Atp1b3 Sodium/potassium-transporting ATPase subunit beta-3 in Rattus norvegicus [Q63377]

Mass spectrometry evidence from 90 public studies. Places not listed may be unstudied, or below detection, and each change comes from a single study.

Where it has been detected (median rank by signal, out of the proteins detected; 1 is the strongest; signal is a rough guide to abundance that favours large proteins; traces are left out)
* cultured neuronal cells; no. 340 of 6300 (1 study)
* cochlea; no. 220 of 2000 (1 study)
* biotube graft; no. 280 of 1600 (1 study)
* retina; no. 190 of 690 (1 study)
* spinal cord; no. 560 of 5500 (4 studies, 370 to 2000)
* astrocytes; no. 360 of 2200 (2 studies, 250 to 480)
* medial prefrontal cortex; no. 620 of 4500 (1 study)
* nucleus accumbens; no. 720 of 5900 (2 studies, 640 to 800)
* bone marrow mesenchymal stromal cells; no. 810 of 7300 (1 study)
* neurointermediate lobe of pituitary; no. 880 of 7400 (2 studies, 610 to 1100)
* glomerulus; no. 800 of 6200 (1 study)
* C6 cells; no. 360 of 1100 (2 studies, 160 to 560)
* trigeminal ganglion; no. 840 of 4800 (1 study)
* cerebral cortex; no. 780 of 3900 (1 study)
* cerebellar white matter; no. 910 of 4900 (1 study)
* RCS cells; no. 760 of 3400 (1 study)
* NR8383 cells; no. 790 of 3600 (2 studies, 760 to 820)
* cerebellum molecular layer; no. 950 of 5100 (1 study)
* neocortex; no. 770 of 3300 (1 study)
* PC12 cells; no. 850 of 3600 (1 study)
* heart ventricle; no. 690 of 2100 (1 study)
* cardiac fibroblasts; no. 790 of 2800 (1 study)
* spinal dorsal horn; no. 620 of 1700 (1 study)
* atrial cardiomyocytes; no. 1000 of 4400 (1 study)
* frontal cortex; no. 1200 of 5800 (2 studies, 960 to 1500)
* hippocampus; no. 1100 of 4200 (10 studies, middle half 970 to 1200)
* thymus; no. 1100 of 3800 (1 study)
* cardiomyocyte-neuron co-culture; no. 870 of 2500 (1 study)
* blood; no. 660 of 1400 (1 study)
* INS-1E cells; no. 1800 of 10000 (1 study)
* submandibular gland; no. 1200 of 4700 (1 study)
* cortical neurons; no. 1300 of 4700 (1 study)
* oligodendrocyte precursor cells; no. 1100 of 3400 (1 study)
* cardiomyocytes; no. 1100 of 3500 (4 studies, 850 to 1800)
* lateral septum; no. 1200 of 3800 (1 study)
* brain; no. 1100 of 3300 (8 studies, middle half 980 to 1300)
* left ventricle; no. 1600 of 5400 (1 study)
* prostate; no. 1300 of 3900 (1 study)
* left atrium; no. 1600 of 5600 (1 study)
* NR8383 macrophages; no. 790 of 1300 (1 study)
* heart; no. 1400 of 4200 (9 studies, middle half 1000 to 1800)
* kidney tubules; no. 1700 of 5900 (1 study)
* heart left ventricle; no. 1300 of 3400 (3 studies, 980 to 1500)
* right atrium; no. 1700 of 5700 (1 study)
* right ventricle; no. 1800 of 5300 (1 study)
* liver; no. 1400 of 3400 (9 studies, middle half 1300 to 1600)
* heart primordium; no. 2100 of 7200 (1 study)
* medial amygdala; no. 1800 of 4500 (1 study)
* primitive heart tube; no. 2300 of 7100 (1 study)
* lung; no. 2200 of 6400 (2 studies, 1000 to 3400)
* primary hepatocytes; no. 1500 of 2200 (1 study)
* testis; no. 1800 of 2800 (1 study)
* INS-1 cells; no. 2300 of 4600 (1 study)
* kidney; no. 2900 of 7300 (3 studies, 1600 to 3000)

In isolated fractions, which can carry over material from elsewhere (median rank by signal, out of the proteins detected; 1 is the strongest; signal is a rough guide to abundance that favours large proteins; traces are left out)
* striatum, membranes; no. 440 of 2400 (1 study)
* L6 myoblasts, membranes; no. 740 of 6200 (1 study)
* PC12 cells, culture medium; no. 450 of 1900 (1 study)
* hippocampus, synaptoneurosomes; no. 670 of 3800 (1 study)
* frontal cortex, synaptosomes; no. 940 of 6700 (1 study)
* INS-1E cells, nucleus; no. 1300 of 9300 (1 study)
* cultured neuronal cells, culture medium; no. 760 of 2900 (1 study)
* INS-1E cells, membranes; no. 1600 of 9300 (1 study)
* liver, microsomes; no. 1400 of 5400 (1 study)

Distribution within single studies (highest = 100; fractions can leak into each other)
* fractions of INS-1E cells: nucleus 100, membranes 52, whole 46, cytoplasm 2

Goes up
* angiotumoroid (tumor cells plus microvascular fragments) vs microvascular fragment spheroid, in angiotumoroids of primary rat breast tumor cells co-cultured with adipose-derived microvascular fragments in low-attachment culture vs spheroids of rat adipose-derived microvascular fragments grown in low-attachment culture: 1.7-fold (n=4)
* bile acid diet (1% w/w, 10 days) vs control diet, in colonic epithelial cells isolated from male Wistar Munich rats: 1.3-fold (n=5)
* VAMP7 knockout vs wild type, in secreted proteins in the culture medium of rat PC12 cells: 3.2-fold (n=3)

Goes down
* 7-day myotubes vs undifferentiated myoblasts, in membrane-enriched fraction of rat L6 myoblast cell line differentiated into myotubes: 1.6-fold (n=3)

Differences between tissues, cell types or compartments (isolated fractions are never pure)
* brain vs liver, in Rattus norvegicus: 2.9-fold higher (n=3)
* cardiac fibroblasts vs cardiomyocytes, in Rattus norvegicus: 2-fold higher (n=3)
* cytoplasm vs total lysate, in Rattus norvegicus INS-1E cells: 31-fold lower (n=3)
* nucleus vs total lysate, in Rattus norvegicus INS-1E cells: 2-fold higher (n=3)
* kidney vs lung, in Rattus norvegicus: 3.4-fold lower (n=8, technical repeats)
* tubules vs glomeruli, after ex vivo perifusion, in Rattus norvegicus: 3.2-fold lower (n=3)
* liver vs brain, in Rattus norvegicus: 4-fold lower (n=8, technical repeats)